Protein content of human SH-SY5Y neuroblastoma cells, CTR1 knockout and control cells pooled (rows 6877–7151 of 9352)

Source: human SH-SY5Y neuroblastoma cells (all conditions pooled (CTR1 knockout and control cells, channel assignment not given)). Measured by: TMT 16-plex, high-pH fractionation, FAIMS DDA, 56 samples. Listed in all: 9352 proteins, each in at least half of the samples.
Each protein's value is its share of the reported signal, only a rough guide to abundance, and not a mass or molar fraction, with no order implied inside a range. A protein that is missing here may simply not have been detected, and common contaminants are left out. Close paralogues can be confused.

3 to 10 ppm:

| Symbol | Accession | Name |
| --- | --- | --- |
| AADAT | Q8N5Z0 | Kynurenine/alpha-aminoadipate aminotransferase, mitochondrial |
| ABHD5 | Q8WTS1 | 1-acylglycerol-3-phosphate O-acyltransferase ABHD5 |
| ADAMTS9 | Q9P2N4 | A disintegrin and metalloproteinase with thrombospondin motifs 9 |
| ADAT3 | Q96EY9 | Probable inactive tRNA-specific adenosine deaminase-like protein 3 |
| AGFG2 | O95081 | Arf-GAP domain and FG repeat-containing protein 2 |
| AJUBA | Q96IF1 | LIM domain-containing protein ajuba |
| AKAP5 | P24588 | A-kinase anchor protein 5 |
| ALK | Q9UM73 | ALK tyrosine kinase receptor |
| ALKBH1 | Q13686 | Nucleic acid dioxygenase ALKBH1 |
| ALX1 | Q15699 | ALX homeobox protein 1 |
| AMOTL1 | Q8IY63 | Angiomotin-like protein 1 |
| ANK3 | Q12955 | Ankyrin-3 |
| ANKRD26 | Q9UPS8 | Ankyrin repeat domain-containing protein 26 |
| AP3M2 | P53677 | AP-3 complex subunit mu-2 |
| APBB1 | O00213 | Amyloid beta precursor protein binding family B member 1 |
| ARHGAP28 | Q9P2N2 | Rho GTPase-activating protein 28 |
| ARHGAP32 | A7KAX9 | Rho GTPase-activating protein 32 |
| ARID3B | Q8IVW6 | AT-rich interactive domain-containing protein 3B |
| ARMCX4 | Q5H9R4 | Armadillo repeat-containing X-linked protein 4 |
| ARRDC1 | Q8N5I2 | Arrestin domain-containing protein 1 |
| ARSD | P51689 | Arylsulfatase D |
| ARSK | Q6UWY0 | Arylsulfatase K |
| ASB1 | Q9Y576 | Ankyrin repeat and SOCS box protein 1 |
| ATF6 | P18850 | Cyclic AMP-dependent transcription factor ATF-6 alpha |
| ATF7 | P17544 | Cyclic AMP-dependent transcription factor ATF-7 |
| ATG14 | Q6ZNE5 | Beclin 1-associated autophagy-related key regulator |
| B4GALT7 | Q9UBV7 | Beta-1,4-galactosyltransferase 7 |
| BAHCC1 | Q9P281 | BAH and coiled-coil domain-containing protein 1 |
| BET1 | O15155 | BET1 homolog |
| BLOC1S6 | Q9UL45 | Biogenesis of lysosome-related organelles complex 1 subunit 6 |
| BMI1 | P35226 | Polycomb complex protein BMI-1 |
| BMPR1A | P36894 | Bone morphogenetic protein receptor type-1A |
| BNIP3 | Q12983 | BCL2/adenovirus E1B 19 kDa protein-interacting protein 3 |
| C19orf12 | Q9NSK7 | Protein C19orf12 |
| C1orf174 | Q8IYL3 | UPF0688 protein C1orf174 |
| C1orf50 | Q9BV19 | Uncharacterized protein C1orf50 |
| CAMKMT | Q7Z624 | Calmodulin-lysine N-methyltransferase |
| CASP9 | P55211 | Caspase-9 |
| CBARP | Q8N350 | Voltage-dependent calcium channel beta subunit-associated regulatory protein |
| CBX4 | O00257 | E3 SUMO-protein ligase CBX4 |
| CCDC117 | Q8IWD4 | Coiled-coil domain-containing protein 117 |
| CDC25B | P30305 | M-phase inducer phosphatase 2 |
| CDK10 | Q15131 | Cyclin-dependent kinase 10 |
| CDKL1 | Q00532 | Cyclin-dependent kinase-like 1 |
| CENPX | A8MT69 | Centromere protein X |
| CEP83 | Q9Y592 | Centrosomal protein of 83 kDa |
| CEP89 | Q96ST8 | Centrosomal protein of 89 kDa |
| CGN | Q9P2M7 | Cingulin |
| CIAO2B | Q9Y3D0 | Cytosolic iron-sulfur assembly component 2B |
| CLN3 | Q13286 | Battenin |
| CNNM2 | Q9H8M5 | Metal transporter CNNM2 |
| CNTROB | Q8N137 | Centrobin |
| COP1 | Q8NHY2 | E3 ubiquitin-protein ligase COP1 |
| COX11 | Q9Y6N1 | Cytochrome c oxidase assembly protein COX11, mitochondrial |
| CRCP | O75575 | DNA-directed RNA polymerase III subunit RPC9 |
| CTBS | Q01459 | Di-N-acetylchitobiase |
| CXXC5 | Q7LFL8 | CXXC-type zinc finger protein 5 |
| DACT3 | Q96B18 | Dapper homolog 3 |
| DCAF12 | Q5T6F0 | DDB1- and CUL4-associated factor 12 |
| DEPTOR | Q8TB45 | DEP domain-containing mTOR-interacting protein |
| DERL2 | Q9GZP9 | Derlin-2 |
| DESI2 | Q9BSY9 | Deubiquitinase DESI2 |
| DGKE | P52429 | Diacylglycerol kinase epsilon |
| DHDDS | Q86SQ9 | Dehydrodolichyl diphosphate synthase complex subunit DHDDS |
| DMTF1 | Q9Y222 | Cyclin-D-binding Myb-like transcription factor 1 |
| DNAJB9 | Q9UBS3 | DnaJ homolog subfamily B member 9 |
| DNLZ | Q5SXM8 | DNL-type zinc finger protein |
| DOK1 | Q99704 | Docking protein 1 |
| DSP | P15924 | Desmoplakin |
| DTWD2 | Q8NBA8 | tRNA-uridine aminocarboxypropyltransferase 2 |
| DTX3 | Q8N9I9 | Probable E3 ubiquitin-protein ligase DTX3 |
| DYNLT3 | P51808 | Dynein light chain Tctex-type 3 |
| EDEM1 | Q92611 | ER degradation-enhancing alpha-mannosidase-like protein 1 |
| EEIG2 | Q5T8I3 | EEIG family member 2 |
| EIF2AK1 | Q9BQI3 | Eukaryotic translation initiation factor 2-alpha kinase 1 |
| EIF5A2 | Q9GZV4 | Eukaryotic translation initiation factor 5A-2 |
| ELOVL1 | Q9BW60 | Very long chain fatty acid elongase 1 |
| EME1 | Q96AY2 | Structure-specific endonuclease subunit EME1 |
| ENKD1 | Q9H0I2 | Enkurin domain-containing protein 1 |
| ENTPD5 | O75356 | Nucleoside diphosphate phosphatase ENTPD5 |
| ERCC8 | Q13216 | DNA excision repair protein ERCC-8 |
| EVI5L | Q96CN4 | EVI5-like protein |
| FAM110B | Q8TC76 | Protein FAM110B |
| FAM8A1 | Q9UBU6 | Protein FAM8A1 |
| FBXO42 | Q6P3S6 | F-box only protein 42 |
| FBXO9 | Q9UK97 | F-box only protein 9 |
| FERRY3 | Q9NQ89 | Ferry endosomal RAB5 effector complex subunit 3 |
| FEV | Q99581 | Protein FEV |
| FOXP4 | Q8IVH2 | Forkhead box protein P4 |
| FOXR2 | Q6PJQ5 | Forkhead box protein R2 |
| FRMD4B | Q9Y2L6 | FERM domain-containing protein 4B |
| FRMD5 | Q7Z6J6 | FERM domain-containing protein 5 |
| FTL | P02792 | Ferritin light chain |
| FZD1 | Q9UP38 | Frizzled-1 |
| FZD2 | Q14332 | Frizzled-2 |
| GFER | P55789 | FAD-linked sulfhydryl oxidase ALR |
| GJA1 | P17302 | Gap junction alpha-1 protein |
| GPR108 | Q9NPR9 | Protein GPR108 |
| GRAMD4 | Q6IC98 | GRAM domain-containing protein 4 |
| GSTM4 | Q03013 | Glutathione S-transferase Mu 4 |
| GTF2H5 | Q6ZYL4 | General transcription factor IIH subunit 5 |
| H1-6 | P22492 | Histone H1t |
| HIVEP1 | P15822 | Zinc finger protein 40 |
| HS6ST2 | Q96MM7 | Heparan-sulfate 6-O-sulfotransferase 2 |
| ICAM2 | P13598 | Intercellular adhesion molecule 2 |
| IFT25 | Q9Y547 | Intraflagellar transport protein 25 homolog |
| IFT43 | Q96FT9 | Intraflagellar transport protein 43 homolog |
| IGFBP5 | P24593 | Insulin-like growth factor-binding protein 5 |
| IGFBPL1 | Q8WX77 | Insulin-like growth factor-binding protein-like 1 |
| IL13RA2 | Q14627 | Interleukin-13 receptor subunit alpha-2 |
| IL17RD | Q8NFM7 | Interleukin-17 receptor D |
| ITFG1 | Q8TB96 | T-cell immunomodulatory protein |
| ITGB1BP1 | O14713 | Integrin beta-1-binding protein 1 |
| JRK | O75564 | Jerky protein homolog |
| KATNBL1 | Q9H079 | KATNB1-like protein 1 |
| KBTBD6 | Q86V97 | Kelch repeat and BTB domain-containing protein 6 |
| KCTD9 | Q7L273 | BTB/POZ domain-containing protein KCTD9 |
| KDM8 | Q8N371 | Bifunctional peptidase and arginyl-hydroxylase JMJD5 |
| KMT5A | Q9NQR1 | N-lysine methyltransferase KMT5A |
| L1RE1 | Q9UN81 | LINE-1 retrotransposable element ORF1 protein |
| LRP6 | O75581 | Low-density lipoprotein receptor-related protein 6 |
| LRRC58 | Q96CX6 | Leucine-rich repeat-containing protein 58 |
| MAD2L1BP | Q15013 | MAD2L1-binding protein |
| MAGEA3 | P43357 | Melanoma-associated antigen 3 |
| MAP3K11 | Q16584 | Mitogen-activated protein kinase kinase kinase 11 |
| MAPKAPK3 | Q16644 | MAP kinase-activated protein kinase 3 |
| MARK4 | Q96L34 | MAP/microtubule affinity-regulating kinase 4 |
| MAST2 | Q6P0Q8 | Microtubule-associated serine/threonine-protein kinase 2 |
| MCEE | Q96PE7 | Methylmalonyl-CoA epimerase, mitochondrial |
| MCL1 | Q07820 | Induced myeloid leukemia cell differentiation protein Mcl-1 |
| MCOLN1 | Q9GZU1 | Mucolipin-1 |
| MED28 | Q9H204 | Mediator of RNA polymerase II transcription subunit 28 |
| MED7 | O43513 | Mediator of RNA polymerase II transcription subunit 7 |
| MEGF8 | Q7Z7M0 | Multiple epidermal growth factor-like domains protein 8 |
| MEIS2 | O14770 | Homeobox protein Meis2 |
| MIS18BP1 | Q6P0N0 | Mis18-binding protein 1 |
| MITD1 | Q8WV92 | MIT domain-containing protein 1 |
| MMP16 | P51512 | Matrix metalloproteinase-16 |
| MPHOSPH9 | Q99550 | M-phase phosphoprotein 9 |
| MPP2 | Q14168 | MAGUK p55 subfamily member 2 |
| MRPS11 | P82912 | Small ribosomal subunit protein uS11m |
| MT-ND1 | P03886 | NADH-ubiquinone oxidoreductase chain 1 |
| MTERF1 | Q99551 | Transcription termination factor 1, mitochondrial |
| MTFR1 | Q15390 | Mitochondrial fission regulator 1 |
| MTHFD2L | Q9H903 | Bifunctional methylenetetrahydrofolate dehydrogenase/cyclohydrolase 2, mitochondrial |
| N4BP2L2 | Q92802 | NEDD4-binding protein 2-like 2 |
| NADSYN1 | Q6IA69 | Glutamine-dependent NAD(+) synthetase |
| NAF1 | Q96HR8 | H/ACA ribonucleoprotein complex non-core subunit NAF1 |
| NAGPA | Q9UK23 | N-acetylglucosamine-1-phosphodiester alpha-N-acetylglucosaminidase |
| NAT9 | Q9BTE0 | Alpha/beta-tubulin-N-acetyltransferase 9 |
| NCOA3 | Q9Y6Q9 | Nuclear receptor coactivator 3 |
| NDUFAF8 | A1L188 | NADH dehydrogenase [ubiquinone] 1 alpha subcomplex assembly factor 8 |
| NEFM | P07197 | Neurofilament medium polypeptide |
| NFIX | Q14938 | Nuclear factor 1 X-type |
| NKAPD1 | Q6ZUT1 | Uncharacterized protein NKAPD1 |
| NOMO3 | P69849 | BOS complex subunit NOMO3 |
| NOVA1 | P51513 | RNA-binding protein Nova-1 |
| NPRL3 | Q12980 | GATOR1 complex protein NPRL3 |
| NSUN3 | Q9H649 | tRNA (cytosine(34)-C(5))-methyltransferase, mitochondrial |
| NT5C1A | Q9BXI3 | Cytosolic 5'-nucleotidase 1A |
| OMA1 | Q96E52 | Metalloendopeptidase OMA1, mitochondrial |
| PAK3 | O75914 | Serine/threonine-protein kinase PAK 3 |
| PCDHGA7 | Q9Y5G6 | Protocadherin gamma-A7 |
| PCNX3 | Q9H6A9 | Pecanex-like protein 3 |
| PDE4D | Q08499 | 3',5'-cyclic-AMP phosphodiesterase 4D |
| PEX12 | O00623 | Peroxisome assembly protein 12 |
| PEX7 | O00628 | Peroxisomal targeting signal 2 receptor |
| PFKFB3 | Q16875 | 6-phosphofructo-2-kinase/fructose-2,6-bisphosphatase 3 |
| PHETA1 | Q8N4B1 | Sesquipedalian-1 |
| PHF1 | O43189 | PHD finger protein 1 |
| PHF12 | Q96QT6 | PHD finger protein 12 |
| PIGX | Q8TBF5 | GPI alpha-1,4-mannosyltransferase I, stabilizing subunit |
| PLEKHA3 | Q9HB20 | Pleckstrin homology domain-containing family A member 3 |
| PLEKHG4 | Q58EX7 | Puratrophin-1 |
| PMM1 | Q92871 | Phosphomannomutase 1 |
| PNMA8A | Q86V59 | Paraneoplastic antigen-like protein 8A |
| PNPLA2 | Q96AD5 | Patatin-like phospholipase domain-containing protein 2 |
| POLL | Q9UGP5 | DNA polymerase lambda |
| POLR3H | Q9Y535 | DNA-directed RNA polymerase III subunit RPC8 |
| POP7 | O75817 | Ribonuclease P protein subunit p20 |
| PPP1R11 | O60927 | E3 ubiquitin-protein ligase PPP1R11 |
| PPP1R12B | O60237 | Protein phosphatase 1 regulatory subunit 12B |
| PPP1R35 | Q8TAP8 | Protein phosphatase 1 regulatory subunit 35 |
| PPP2R2D | Q66LE6 | Serine/threonine-protein phosphatase 2A 55 kDa regulatory subunit B delta isoform |
| PPP2R3B | Q9Y5P8 | Serine/threonine-protein phosphatase 2A regulatory subunit B'' subunit beta |
| PRRT4 | C9JH25 | Proline-rich transmembrane protein 4 |
| PRXL2B | Q8TBF2 | Prostamide/prostaglandin F synthase |
| PSEN1 | P49768 | Presenilin-1 |
| PSMB8 | P28062 | Proteasome subunit beta type-8 |
| RAB3IL1 | Q8TBN0 | Guanine nucleotide exchange factor for Rab-3A |
| RAB40C | Q96S21 | Ras-related protein Rab-40C |
| RAPGEF1 | Q13905 | Rap guanine nucleotide exchange factor 1 |
| RBM41 | Q96IZ5 | RNA-binding protein 41 |
| RBM48 | Q5RL73 | RNA-binding protein 48 |
| RCCD1 | A6NED2 | RCC1 domain-containing protein 1 |
| REST | Q13127 | RE1-silencing transcription factor |
| RGS10 | O43665 | Regulator of G-protein signaling 10 |
| RGS17 | Q9UGC6 | Regulator of G-protein signaling 17 |
| RLIM | Q9NVW2 | E3 ubiquitin-protein ligase RLIM |
| RND3 | P61587 | Rho-related GTP-binding protein RhoE |
| RNF115 | Q9Y4L5 | E3 ubiquitin-protein ligase RNF115 |
| RNF168 | Q8IYW5 | E3 ubiquitin-protein ligase RNF168 |
| RNF41 | Q9H4P4 | E3 ubiquitin-protein ligase NRDP1 |
| SAC3D1 | A6NKF1 | SAC3 domain-containing protein 1 |
| SALL2 | Q9Y467 | Sal-like protein 2 |
| SAMD4A | Q9UPU9 | Protein Smaug homolog 1 |
| SARDH | Q9UL12 | Sarcosine dehydrogenase, mitochondrial |
| SDHAF3 | Q9NRP4 | Succinate dehydrogenase assembly factor 3, mitochondrial |
| SENP2 | Q9HC62 | Sentrin-specific protease 2 |
| SETD1B | Q9UPS6 | Histone-lysine N-methyltransferase SETD1B |
| SIMC1 | Q8NDZ2 | SUMO-interacting motif-containing protein 1 |
| SLC29A1 | Q99808 | Equilibrative nucleoside transporter 1 |
| SLC37A4 | O43826 | Glucose-6-phosphate exchanger SLC37A4 |
| SLC38A9 | Q8NBW4 | Neutral amino acid transporter 9 |
| SLC5A6 | Q9Y289 | Sodium-dependent multivitamin transporter |
| SMARCD3 | Q6STE5 | SWI/SNF-related matrix-associated actin-dependent regulator of chromatin subfamily D member 3 |
| SNAPC2 | Q13487 | snRNA-activating protein complex subunit 2 |
| SNTB1 | Q13884 | Beta-1-syntrophin |
| SOCS2 | O14508 | Suppressor of cytokine signaling 2 |
| SORBS1 | Q9BX66 | Sorbin and SH3 domain-containing protein 1 |
| SRXN1 | Q9BYN0 | Sulfiredoxin-1 |
| SSH1 | Q8WYL5 | Protein phosphatase Slingshot homolog 1 |
| ST3GAL6 | Q9Y274 | Type 2 lactosamine alpha-2,3-sialyltransferase |
| STARD3 | Q14849 | StAR-related lipid transfer protein 3 |
| STEAP3 | Q658P3 | Metalloreductase STEAP3 |
| STX1A | Q16623 | Syntaxin-1A |
| SYNJ2 | O15056 | Synaptojanin-2 |
| SYT11 | Q9BT88 | Synaptotagmin-11 |
| TADA2A | O75478 | Transcriptional adapter 2-alpha |
| TBC1D31 | Q96DN5 | TBC1 domain family member 31 |
| TBC1D9 | Q6ZT07 | TBC1 domain family member 9 |
| TET2 | Q6N021 | Methylcytosine dioxygenase TET2 |
| THBS3 | P49746 | Thrombospondin-3 |
| THEMIS2 | Q5TEJ8 | Protein THEMIS2 |
| TLX2 | O43763 | T-cell leukemia homeobox protein 2 |
| TMEM185B | Q9H7F4 | Transmembrane protein 185B |
| TMEM65 | Q6PI78 | Transmembrane protein 65 |
| TMEM67 | Q5HYA8 | Meckelin |
| TMEM94 | Q12767 | Transmembrane protein 94 |
| TOX | O94900 | Thymocyte selection-associated high mobility group box protein TOX |
| TSC22D1 | Q15714 | TSC22 domain family protein 1 |
| TSC22D2 | O75157 | TSC22 domain family protein 2 |
| TSNAXIP1 | Q2TAA8 | Translin-associated factor X-interacting protein 1 |
| TSPYL4 | Q9UJ04 | Testis-specific Y-encoded-like protein 4 |
| TSTD2 | Q5T7W7 | Thiosulfate sulfurtransferase/rhodanese-like domain-containing protein 2 |
| TTC38 | Q5R3I4 | Tetratricopeptide repeat protein 38 |
| TUBA8 | Q9NY65 | Tubulin alpha-8 chain |
| TUBE1 | Q9UJT0 | Tubulin epsilon chain |
| TXNDC16 | Q9P2K2 | Thioredoxin domain-containing protein 16 |
| UAP1L1 | Q3KQV9 | UDP-N-acetylhexosamine pyrophosphorylase-like protein 1 |
| UBE2J2 | Q8N2K1 | Ubiquitin-conjugating enzyme E2 J2 |
| UQCC4 | Q4G0I0 | Ubiquinol-cytochrome c reductase complex assembly factor 4 |
| UQCC5 | Q8WVI0 | Ubiquinol-cytochrome c reductase complex assembly factor 5 |
| UVSSA | Q2YD98 | UV-stimulated scaffold protein A |
| WDFY2 | Q96P53 | WD repeat and FYVE domain-containing protein 2 |
| WDR83 | Q9BRX9 | WD repeat domain-containing protein 83 |
| WHR1 | P49842 | Winged helix repair factor 1 |
| WNK2 | Q9Y3S1 | Serine/threonine-protein kinase WNK2 |
| ZBED6 | P86452 | Zinc finger BED domain-containing protein 6 |
| ZBTB2 | Q8N680 | Zinc finger and BTB domain-containing protein 2 |
| ZC3H10 | Q96K80 | Zinc finger CCCH domain-containing protein 10 |
| ZCCHC4 | Q9H5U6 | rRNA N(6)-adenosine-methyltransferase ZCCHC4 |
| ZFP1 | Q6P2D0 | Zinc finger protein 1 homolog |
| ZFP36L2 | P47974 | mRNA decay activator protein ZFP36L2 |
| ZFP37 | Q9Y6Q3 | Zinc finger protein 37 homolog |
| ZFP64 | Q9NTW7 | Zinc finger protein 64 |
| ZFP82 | Q8N141 | Zinc finger protein 82 homolog |
| ZFTA | C9JLR9 | Zinc finger translocation-associated protein |
| ZGRF1 | Q86YA3 | 5'-3' DNA helicase ZGRF1 |
| ZHX3 | Q9H4I2 | Zinc fingers and homeoboxes protein 3 |
| ZKSCAN4 | Q969J2 | Zinc finger protein with KRAB and SCAN domains 4 |
| ZMIZ2 | Q8NF64 | Zinc finger MIZ domain-containing protein 2 |
| ZNF337 | Q9Y3M9 | Zinc finger protein 337 |
| ZNF423 | Q2M1K9 | Zinc finger protein 423 |
| ZNF627 | Q7L945 | Zinc finger protein 627 |